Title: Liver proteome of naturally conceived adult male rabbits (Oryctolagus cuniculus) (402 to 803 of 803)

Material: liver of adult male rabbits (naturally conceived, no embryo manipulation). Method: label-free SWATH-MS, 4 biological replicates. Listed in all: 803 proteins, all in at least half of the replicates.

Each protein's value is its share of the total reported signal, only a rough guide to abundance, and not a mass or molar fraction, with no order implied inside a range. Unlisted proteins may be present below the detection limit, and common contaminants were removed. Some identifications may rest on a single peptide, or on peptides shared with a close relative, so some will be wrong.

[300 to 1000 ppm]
  ACSS2 (Uncharacterized protein) [G1SH60]
  ADSSL1 (Adenylosuccinate synthetase) [G1TGN8]
  BPHL (Uncharacterized protein) [G1SXZ9]
  CYP39A1 (Uncharacterized protein) [G1SDZ9]
  GARS (Glycine--tRNA ligase) [G1SNM1]
  GLS2 (Uncharacterized protein) [G1TBD6]
  GSS (Glutathione synthetase) [G1SH63]
  HSD17B14 (Uncharacterized protein) [G1U0T4]
  ISOC2 (Uncharacterized protein) [G1TKG2]
  MVP (Uncharacterized protein) [G1SVM1]
  NAT1 (Arylamine N-acetyltransferase 1) [A0A0G2JH25]
  PGER6 (3alpha(17beta)-hydroxysteroid dehydrogenase) [G1T465]
  SEC24A (Uncharacterized protein) [G1SUT8]
  UGT2B16 (UDP-glucuronosyltransferase) [G1U956]
  USO1 (Uncharacterized protein) [G1T7T6]

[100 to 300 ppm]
  A0A088QE26 (Lysozyme)
  A0A0A0MQQ4 (Uncharacterized protein)
  A0A0B5H675 (Dihydrofolate reductase variant 3)
  A0A0C6G5I3 (IgG light chain)
  A1BG (Alpha-1B-glycoprotein) [G1SYM4]
  ABCC2 (Canalicular multispecific organic anion transporter 1) [G1SUM7]
  ABCD3 (Uncharacterized protein) [G1SML4]
  ACACB (Uncharacterized protein) [G1ST24]
  ACADL (Uncharacterized protein) [G1SRD2]
  ACCS (Uncharacterized protein) [G1SSW1]
  ACOT13 (Uncharacterized protein) [G1T641]
  ACSM3 (Uncharacterized protein) [G1SY52]
  ACSM5 (Uncharacterized protein) [G1SPY9]
  ACSS3 (Uncharacterized protein) [G1TA53]
  ACTN4 (Uncharacterized protein) [G1TUC8]
  ADI1 (1,2-dihydroxy-3-keto-5-methylthiopentene dioxygenase) [G1SDH5]
  AIMP2 (Uncharacterized protein) [G1T3N8]
  AKR1B19 (Aldo-keto reductase family 1, member B19) [I4DEZ5]
  ALDH5A1 (Uncharacterized protein) [G1SIY9]
  ANXA3 (Annexin) [G1TEM7]
  APEH (Acylamino-acid-releasing enzyme) [G1U1W4]
  APMAP (Uncharacterized protein) [G1TYH7]
  APOA1BP (NAD(P)H-hydrate epimerase) [G1TB49]
  APOB (Apolipoprotein B) [G1U9R4]
  APOH (Uncharacterized protein) [G1SJM1]
  ARF4 (Uncharacterized protein) [G1SE57]
  ASAH1 (Uncharacterized protein) [G1SL85]
  ASGR2 (Uncharacterized protein) [G1TMF8]
  ATL3 (Uncharacterized protein) [G1TF32]
  ATP5I (ATP synthase F(0) complex subunit e, mitochondrial) [G1U6B4]
  BBOX1 (Uncharacterized protein) [G1U033]
  BCL2L13 (Uncharacterized protein) [G1TB74]
  BCO2 (Uncharacterized protein) [G1SXN4]
  BDH2 (Uncharacterized protein) [G1SDV3]
  BPNT1 (Uncharacterized protein) [G1SZ85]
  CBS (Cystathionine beta-synthase) [G1TE53]
  CKAP4 (Uncharacterized protein) [G1SCT0]
  CLIC1 (Chloride intracellular channel protein) [G1U4G9]
  CMAS (Uncharacterized protein) [G1T4S5]
  CNDP2 (Uncharacterized protein) [U3KM31]
  COPB1 (Coatomer subunit beta) [G1SDA4]
  COX4I1 (Cytochrome c oxidase subunit 4 isoform 1, mitochondrial) [G1SG11]
  CPNE3 (Uncharacterized protein) [U3KPF0]
  CS (Citrate synthase) [G1SSK8]
  CSTB (Uncharacterized protein) [G1TME7]
  CTSB (Uncharacterized protein) [G1TBY1]
  CTSC (Uncharacterized protein) [G1T7L0]
  CUBN (Uncharacterized protein) [U3KLX7]
  CYB5R3 (NADH-cytochrome b5 reductase) [G1T705]
  CYP2C14 (Cytochrome P450 2C14) [G1TTF9]
  CYP3A6 (Cytochrome P450 3A6) [G1THD9]
  CYP4A6 (Cytochrome P450 4A6) [G1SMA4]
  DDO (Uncharacterized protein) [G1SF05]
  DHTKD1 (Uncharacterized protein) [G1SWY2]
  DLAT (Acetyltransferase component of pyruvate dehydrogenase complex) [G1T9S4]
  DPP3 (Uncharacterized protein) [G1TPL7]
  DPYS (Uncharacterized protein) [G1TYJ3]
  ECHDC1 (Uncharacterized protein) [G1SR79]
  ECHDC2 (Uncharacterized protein) [G1TCC2]
  ECHDC3 (Uncharacterized protein) [U3KPM4]
  ETNPPL (Uncharacterized protein) [G1T9T6]
  FAAH (Uncharacterized protein) [G1U4I6]
  FABP7 (Uncharacterized protein) [G1SFJ8]
  FAHD2A (Uncharacterized protein) [G1TPZ3]
  G1SKW5 (Uncharacterized protein)
  G1TGR8 (ATP synthase subunit b)
  G1TYS3 (Tetratricopeptide repeat protein 38)
  G1U7A3 (Carboxylic ester hydrolase)
  GCAT (Uncharacterized protein) [G1TNV7]
  GCLM (Uncharacterized protein) [G1T647]
  GLYCTK (Uncharacterized protein) [G1STY0]
  GSTM4 (Uncharacterized protein) [G1TLH1]
  HINT2 (HIT domain-containing protein) [G1U3V0]
  HNRNPA3 (Uncharacterized protein) [U3KLZ3]
  IMMT (MICOS complex subunit MIC60) [G1SYR9]
  ITGA1 (Uncharacterized protein) [G1T169]
  ITGB1 (Integrin beta) [G1SK33]
  ITI (Inter-alpha-trypsin inhibitor heavy chain H1) [Q9TTJ4]
  KTN1 (Uncharacterized protein) [G1SZR7]
  KYAT3 (Uncharacterized protein) [G1STX7]
  LACTB2 (Uncharacterized protein) [G1SUR0]
  LIPA (Lipase) [G1SFN1]
  LOC100342119 (Solute carrier organic anion transporter family member) [G1T960]
  LOC100342438 (Cytochrome b5 type B) [G1STN6]
  LOC100342853 (5-hydroxyisourate hydrolase) [G1TFX3]
  LOC100344005 (Acyl-CoA thioesterase 4) [G1TK74]
  LOC100347914 (3-beta hydroxysteroid dehydrogenase/isomerase domain-containing protein) [U3KNU8]
  LOC100348038 (Uncharacterized protein) [G1TLP9]
  LOC100349129 (Uncharacterized protein) [G1TNH9]
  LOC100350872 (Bile acid-CoA:amino acid N-acyltransferase) [G1TGB5]
  LOC100352753 (Carboxylic ester hydrolase) [G1T7P3]
  LOC100356754 (Steryl-sulfatase) [G1SLL6]
  LOC100356924 (Uncharacterized protein) [G1U5L6]
  LOC100357148 (Glutathione S-transferase) [G1TNI4]
  LOC100357917 (Glutathione S-transferase) [G1T0R9]
  LOC100359247 (Major facilitator superfamily (MFS) profile domain-containing protein) [G1U8B0]
  LOC103345437 (Histidine kinase/HSP90-like ATPase domain-containing protein) [G1T139]
  LOC103347152 (17beta-estradiol 17-dehydrogenase) [G1TQ67]
  LSS (Terpene cyclase/mutase family member) [G1SGG6]
  LYPLA1 (Acyl-protein thioesterase 1) [G1SRM4]
  MARC1 (Mitochondrial amidoxime reducing component 1) [G1T4V9]
  MGST1 (Uncharacterized protein) [G1T5J6]
  MTCH2 (Uncharacterized protein) [G1SQW0]
  MTHFS (5-formyltetrahydrofolate cyclo-ligase) [G1SLI3]
  MX1 (Uncharacterized protein) [G1TJ20]
  MYO1C (Uncharacterized protein) [G1SCI5]
  NAPA (Uncharacterized protein) [G1SEF8]
  NDRG1 (Uncharacterized protein) [G1TBJ4]
  NIPSNAP3A (Uncharacterized protein) [G1SU01]
  NIT2 (Uncharacterized protein) [G1TXN1]
  NME2 (Nucleoside diphosphate kinase) [G1U9T4]
  NPEPPS (Uncharacterized protein) [G1U2R2]
  NUDT12 (Uncharacterized protein) [G1TE35]
  NUDT5 (Uncharacterized protein) [G1SWZ1]
  OAT (Uncharacterized protein) [G1T5M0]
  OSTF1 (Uncharacterized protein) [G1TCW2]
  PACSIN3 (Uncharacterized protein) [G1TYV3]
  PAFAH2 (Uncharacterized protein) [G1T3V9]
  PBLD (Uncharacterized protein) [G1SLT6]
  PGM2 (Uncharacterized protein) [G1T616]
  PGRMC2 (Uncharacterized protein) [G1TVG8]
  PNPO (Uncharacterized protein) [G1TDS8]
  PRKAR2A (Uncharacterized protein) [G1U522]
  PROSC (Pyridoxal phosphate binding protein) [G1TJW8]
  PSMD13 (Uncharacterized protein) [U3KME2]
  PSMD3 (Uncharacterized protein) [G1TP15]
  PSME1 (Uncharacterized protein) [G1U8C4]
  PSME2 (Uncharacterized protein) [G1SIH1]
  PTGR2 (Uncharacterized protein) [G1SRP8]
  PTPA (Serine/threonine-protein phosphatase 2A activator) [G1TX59]
  Q95L64 (CD36 antigen)
  Q9TRH8 (Glutathione S-transferase class MU PI7.8 isozyme)
  RARS (Uncharacterized protein) [G1TA11]
  RBKS (Ribokinase) [G1SZT1]
  RETSAT (Uncharacterized protein) [G1TGH4]
  S100A8 (Protein S100) [G1SXG6]
  S100A9 (Protein S100) [A0A0A0MQP9]
  SAR1B (Uncharacterized protein) [G1SUS6]
  SCARB2 (Uncharacterized protein) [G1SJL6]
  SCRN2 (Uncharacterized protein) [G1SX92]
  SDHA (Succinate dehydrogenase (quinone)) [Q0QF14]
  SEC13 (Uncharacterized protein) [G1SZT8]
  SERPINB1 (Uncharacterized protein) [G1SN67]
  SGPL1 (Uncharacterized protein) [G1TEG1]
  SHPK (Uncharacterized protein) [G1SU89]
  SIRT5 (NAD-dependent protein deacylase sirtuin-5, mitochondrial) [G1SSN2]
  SLC22A1 (Solute carrier family 22 member 1) [A0A0A0MQP6]
  SPRYD4 (Uncharacterized protein) [G1STS9]
  SQRDL (Sulfide:quinone oxidoreductase, mitochondrial) [G1T782]
  SRI (Uncharacterized protein) [G1T9I4]
  SRP72 (Signal recognition particle subunit SRP72) [G1T2W1]
  STEAP4 (Uncharacterized protein) [G1SHU3]
  TARS (threonine--tRNA ligase) [G1SDU6]
  THNSL1 (Uncharacterized protein) [G1T435]
  TMEM256 (Uncharacterized protein) [G1SP49]
  TOMM70 (Uncharacterized protein) [G1SF32]
  TPP1 (Uncharacterized protein) [G1SRB7]
  TXNDC17 (Uncharacterized protein) [G1TBW1]
  TXNRD1 (Uncharacterized protein) [G1SKS9]
  UGT1A1 (UDP-glucuronosyltransferase) [G1TM22]
  VARS (Valine--tRNA ligase) [G1TWP4]
  VTN (Vitronectin) [G1U415]
  XPNPEP1 (Uncharacterized protein) [G1SK52]
  YWHAG (Uncharacterized protein) [G1TZP0]
  YWHAQ (14-3-3 protein theta) [G1SZD6]

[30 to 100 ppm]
  AARS (Alanine--tRNA ligase, cytoplasmic) [G1SW24]
  ABCA6 (Uncharacterized protein) [G1T7B3]
  ABCC3 (Uncharacterized protein) [G1SI90]
  ACMSD (Uncharacterized protein) [G1SDS9]
  ADHFE1 (Uncharacterized protein) [G1SUY8]
  AHSA1 (Uncharacterized protein) [G1SFE9]
  AHSG (Alpha-2-HS-glycoprotein) [U3KMR2]
  ANXA1 (Annexin) [G1TIS5]
  ANXA7 (Annexin) [G1T3I9]
  APOC3 (Uncharacterized protein) [G1U2V8]
  ARPC5 (Actin-related protein 2/3 complex subunit 5) [G1TV31]
  ASGR1 (Uncharacterized protein) [G1U416]
  ASPH (Aspartyl beta-hydroxylase/Triadin domain-containing protein) [G1U0Z8]
  ATOX1 (Uncharacterized protein) [G1T2N1]
  ATP1B1 (Sodium/potassium-transporting ATPase subunit beta) [G1TUE1]
  B2ZF44 (Basigin)
  BCAP31 (Uncharacterized protein) [G1TER3]
  BLVRB (Uncharacterized protein) [G1SIB6]
  C9orf64 (Queuosine 5'-phosphate N-glycosylase/hydrolase) [G1SVZ8]
  CA1 (Carbonic anhydrase 1) [G1SN31]
  CACYBP (Uncharacterized protein) [G1SLM1]
  CAMP (Uncharacterized protein) [G1T9L4]
  CDIPT (CDP-diacylglycerol--inositol 3-phosphatidyltransferase) [G1TWS0]
  CHDH (Uncharacterized protein) [G1SWH6]
  COBLL1 (Uncharacterized protein) [G1TDD0]
  COL14A1 (Uncharacterized protein) [G1T933]
  CP (Uncharacterized protein) [U3KMC6]
  CRAT (Uncharacterized protein) [G1TPB1]
  CRYM (Uncharacterized protein) [G1TCR0]
  CTSZ (Uncharacterized protein) [G1TRH3]
  CYP27A1 (Sterol 26-hydroxylase, mitochondrial) [G1SJK7]
  CYP2C30 (Cytochrome P450 2C30) [U3KPP4]
  DSC2 (Uncharacterized protein) [G1T3H9]
  DSG2 (Uncharacterized protein) [G1SSW0]
  ECH1 (Uncharacterized protein) [G1U3I5]
  EIF4G1 (Eukaryotic translation initiation factor 4 gamma 1) [G1SQD1]
  ELF1 (Uncharacterized protein) [G1SPS8]
  EPCAM (Uncharacterized protein) [G1SQK6]
  ERAP1 (Uncharacterized protein) [G1STW2]
  ESYT1 (Uncharacterized protein) [G1TDJ3]
  FABP1 (Uncharacterized protein) [G1TCQ2]
  FIS1 (Uncharacterized protein) [G1TM35]
  FTH1 (Ferritin) [G1T6Q8]
  G1T420 (UDP-glucuronosyltransferase)
  G1TDR0 (Carboxylic ester hydrolase)
  G1TH83 (Phytanoyl-CoA dioxygenase, peroxisomal)
  G1TUA6 (Uncharacterized protein)
  G1TUP9 (Large ribosomal subunit protein uL23)
  G1TVN7 (Uncharacterized protein)
  G1TVZ5 (Uncharacterized protein)
  G1U9P0 (Peroxisomal 2,4-dienoyl-CoA reductase [(3E)-enoyl-CoA-producing])
  G6PC (Glucose-6-phosphatase catalytic subunit 1) [G1TAP9]
  GCHFR (Uncharacterized protein) [G1SP82]
  GCN1 (Uncharacterized protein) [G1SPJ5]
  GGCT (Uncharacterized protein) [G1SNK5]
  GLRX (Glutaredoxin-1) [G1TAC4]
  GLRX5 (Uncharacterized protein) [G1T3R1]
  GNAI2 (Uncharacterized protein) [G1TRG8]
  GSN (Uncharacterized protein) [G1U9R8]
  GSTP1 (Uncharacterized protein) [G1U9R0]
  GYS2 (Glycogen [starch] synthase) [G1U9R5]
  HSD17B2 (Uncharacterized protein) [G1TC34]
  HSD17B8 (Uncharacterized protein) [G1TZX4]
  HSPG2 (Uncharacterized protein) [G1TN89]
  IDNK (Gluconokinase) [G1T2G9]
  IFI35 (Uncharacterized protein) [U3KP85]
  IMPA2 (Uncharacterized protein) [G1TCX4]
  ITIH4 (Uncharacterized protein) [G1TY29]
  KRT19 (Uncharacterized protein) [G1TAY6]
  LDHD (Uncharacterized protein) [G1SGE9]
  LGALS1 (Galectin) [G1TPZ1]
  LGALS2 (Galectin) [G1SHN8]
  LHPP (Uncharacterized protein) [G1SWS5]
  LOC100338916 (Uncharacterized protein) [U3KP24]
  LOC100341018 (Cytochrome P450, family 4, subfamily A, polypeptide 5) [G1TJN0]
  LOC100341843 (L-gulonolactone oxidase) [G1U346]
  LOC100343982 (Cytochrome b-c1 complex subunit 6) [G1STE1]
  LOC100349900 (SEC14 like lipid binding 4) [G1SE17]
  LOC100350311 (Carnitine O-palmitoyltransferase 1, muscle isoform) [U3KM51]
  LOC100352491 (C1q domain-containing protein) [G1TZA1]
  LOC100352571 (60S ribosomal protein L13) [G1TPV0]
  LOC100352752 (Uncharacterized protein) [G1TUX5]
  LOC100354037 (Uncharacterized protein) [G1TRC0]
  LOC100358248 (Carboxylic ester hydrolase) [G1SN51]
  LRPPRC (Uncharacterized protein) [G1T8M9]
  MARS (Uncharacterized protein) [G1SSX5]
  MBL2 (Uncharacterized protein) [G1T3Z1]
  MIA3 (Uncharacterized protein) [G1TM48]
  MLEC (Uncharacterized protein) [G1U070]
  MMAB (Uncharacterized protein) [G1T6G1]
  MRI1 (Methylthioribose-1-phosphate isomerase) [G1TPW2]
  MSRA (Uncharacterized protein) [G1SJJ9]
  MYLK (Myosin light chain kinase, smooth muscle) [G1TZS1]
  NDUFA11 (NADH dehydrogenase [ubiquinone] 1 alpha subcomplex subunit 11) [G1U3P6]
  NDUFB4 (Uncharacterized protein) [U3KMY5]
  NDUFB9 (Uncharacterized protein) [G1TQG1]
  NDUFC2 (NADH dehydrogenase [ubiquinone] 1 subunit C2) [G1SEF1]
  NME1 (Nucleoside diphosphate kinase) [G1U7U3]
  NMRAL1 (Uncharacterized protein) [G1SRN2]
  NSDHL (Uncharacterized protein) [G1SU17]
  PDCD6IP (Uncharacterized protein) [G1TEG8]
  PDLIM5 (Uncharacterized protein) [G1SXU2]
  PDZK1 (Na(+)/H(+) exchange regulatory cofactor NHE-RF3) [G1TJJ4]
  PON2 (Uncharacterized protein) [G1SGM3]
  PPP1R7 (Uncharacterized protein) [G1TS93]
  PRELP (Uncharacterized protein) [G1U0R6]
  PSMB5 (Proteasome subunit beta type) [G1T4Q9]
  PSMD6 (Uncharacterized protein) [G1U115]
  PTRH2 (Uncharacterized protein) [G1U3G6]
  Q28708 (L-caldesmon)
  QARS (Glutamine--tRNA ligase) [G1SN68]
  RBBP9 (Uncharacterized protein) [G1T8N7]
  RPL3 (Large ribosomal subunit protein uL3) [G1TL06]
  S100A11 (Protein S100) [G1SNE8]
  S100A12 (Protein S100) [A0A0A0MQQ2]
  SCCPDH (Uncharacterized protein) [G1SEN8]
  SCP2 (Non-specific lipid-transfer protein) [G1SHT2]
  SLC25A15 (Uncharacterized protein) [G1TC55]
  SPTBN1 (Uncharacterized protein) [G1SN11]
  STBD1 (Uncharacterized protein) [G1TRY8]
  STIP1 (Uncharacterized protein) [G1TAF8]
  SYPL1 (Uncharacterized protein) [G1T8S7]
  THNSL2 (Uncharacterized protein) [G1TU17]
  THRSP (Uncharacterized protein) [G1SEE9]
  TPK1 (Uncharacterized protein) [G1SJN1]
  TTPA (Uncharacterized protein) [G1SIW7]
  U3KLT3 (Uncharacterized protein)
  UGGT1 (UDP-glucose:glycoprotein glucosyltransferase 1) [G1TB05]
  UQCRB (Cytochrome b-c1 complex subunit 7) [G1SUH5]
  UQCRQ (Uncharacterized protein) [G1T5S9]
  WDR1 (Uncharacterized protein) [G1SHS7]
  XDH (Uncharacterized protein) [G1SF10]

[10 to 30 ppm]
  A0A0C6FQU5 (IgG heavy chain VDJ region)
  ABCA8 (Uncharacterized protein) [G1SUA7]
  ABHD11 (Uncharacterized protein) [G1T134]
  ACO2 (Aconitate hydratase, mitochondrial) [G1TUX2]
  ADH6 (Uncharacterized protein) [G1SCD6]
  AKR1D1 (3-oxo-5-beta-steroid 4-dehydrogenase) [G1TCR9]
  ALDH16A1 (Uncharacterized protein) [G1TM29]
  APOA4 (Apolipoprotein A-IV (Predicted)) [B7NZM0]
  ARFGAP2 (Uncharacterized protein) [G1SGR8]
  ASPG (Uncharacterized protein) [G1TF44]
  AZGP1 (Uncharacterized protein) [G1TN25]
  BLMH (Bleomycin hydrolase) [G1SK48]
  C1orf50 (Uncharacterized protein) [G1TZE5]
  C5 (Uncharacterized protein) [G1SPF9]
  CDA (Uncharacterized protein) [G1TB81]
  CGN (Uncharacterized protein) [G1U868]
  D5G340 (Apolipoprotein E4)
  DDX58 (Putative ATP-dependent RNA helicase DDX58) [V5TEN5]
  DIABLO (Uncharacterized protein) [G1TZ19]
  DSP (Uncharacterized protein) [G1T4V7]
  EIF3J (Eukaryotic translation initiation factor 3 subunit J) [G1SNT1]
  EPB41 (Uncharacterized protein) [G1SRE6]
  FGGY (Uncharacterized protein) [G1SL94]
  G1TI08 (Transgelin)
  G1TI63 (Ig-like domain-containing protein)
  G1TK56 (Uncharacterized protein)
  G1TTC8 (Carbonyl reductase (NADPH))
  G1U1Y5 (Uncharacterized protein)
  GDA (Uncharacterized protein) [G1T386]
  LOC100008885 (IF rod domain-containing protein) [G1TMP1]
  LOC100344979 (Uncharacterized protein) [G1U612]
  LOC100346772 (Alpha-mannosidase) [G1T8S8]
  LOC100352363 (Cytochrome c oxidase subunit 6C) [G1TPV7]
  LOC100352659 (m7GpppX diphosphatase) [U3KMH8]
  LOC127489309 (NADP-dependent oxidoreductase domain-containing protein) [G1TEG4]
  LRBA (LPS responsive beige-like anchor protein) [G1U7L3]
  LUM (Lumican) [G1SP97]
  MAN2A1 (Alpha-mannosidase) [G1SJN5]
  MCCC1 (Uncharacterized protein) [G1T379]
  MCFD2 (Uncharacterized protein) [G1STS4]
  MOCS1 (Molybdenum cofactor synthesis-step 1 protein B splice type I) [Q9N1B3]
  MOGS (Uncharacterized protein) [G1T974]
  NADK2 (NAD kinase 2, mitochondrial) [G1SWN7]
  NAP1L4 (Uncharacterized protein) [G1SPB8]
  NDUFA6 (Uncharacterized protein) [G1T9F6]
  NLRX1 (Uncharacterized protein) [G1TY83]
  NQO1 (Uncharacterized protein) [U3KNP2]
  NSFL1C (Uncharacterized protein) [G1T3Z2]
  NUCB1 (Uncharacterized protein) [G1TLD3]
  OCIAD1 (Uncharacterized protein) [G1TUY5]
  OGDHL (Uncharacterized protein) [G1T650]
  PLG (Plasminogen) [G1U9Q9]
  PMPCB (Uncharacterized protein) [G1SYT7]
  PPL (Uncharacterized protein) [G1T1G8]
  PRG3 (Uncharacterized protein) [G1SJ03]
  PXMP4 (Peroxisomal membrane protein 4) [G1TI52]
  RNPEP (Uncharacterized protein) [G1TWU9]
  SERPINC1 (Uncharacterized protein) [G1SIK0]
  SLC25A20 (Uncharacterized protein) [G1TBL1]
  SUOX (Uncharacterized protein) [G1SEI0]
  TFR2 (Uncharacterized protein) [G1TTY5]
  TTC36 (Uncharacterized protein) [G1SYP5]
  ZC3HAV1 (Poly [ADP-ribose] polymerase) [U3KN58]

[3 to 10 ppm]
  A0A0B4J1Q3 (Uncharacterized protein)
  A0A0G2JH23 (Uncharacterized protein)
  A5HC45 (Cathepsin D)
  AKR1C28 (3alpha(17beta)-hydroxysteroid dehydrogenase) [J7MBS9]
  CISD1 (Uncharacterized protein) [G1SIP6]
  COMMD5 (Uncharacterized protein) [G1SR33]
  COQ9 (Uncharacterized protein) [G1THF1]
  COTL1 (Uncharacterized protein) [G1T823]
  CYP2C1 (Cytochrome P450 2C1) [G1TSF3]
  DNPH1 (2'-deoxynucleoside 5'-phosphate N-hydrolase 1) [G1TYL5]
  FAM210B (Uncharacterized protein) [G1TEP2]
  G1TKP3 (Ig-like domain-containing protein)
  HAO2 (Uncharacterized protein) [G1TET5]
  KNG1 (Uncharacterized protein) [G1SN00]
  LOC100340442 (Uncharacterized protein) [G1U2A1]
  LOC100345029 (Solute carrier family 22 member 24) [G1TEC4]
  LOC100355188 (Golgin subfamily A conserved domain-containing protein) [G1TWL2]
  LTA4H (Leukotriene A(4) hydrolase) [G1SP54]
  MARC2 (Mitochondrial amidoxime reducing component 2) [G1T4V2]
  MDP1 (Uncharacterized protein) [G1TJL0]
  NDUFA7 (Uncharacterized protein) [G1SXD6]
  PSMB4 (Proteasome subunit beta type) [G1T918]
  TMEM205 (Uncharacterized protein) [G1SVT0]
  UFL1 (Uncharacterized protein) [G1SGS7]

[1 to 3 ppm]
  APOM (Uncharacterized protein) [G1SU36]
  RBP4 (Retinol-binding protein 4) [G1SZH0]
  SERPING1 (Plasma protease C1 inhibitor) [G1SCJ8]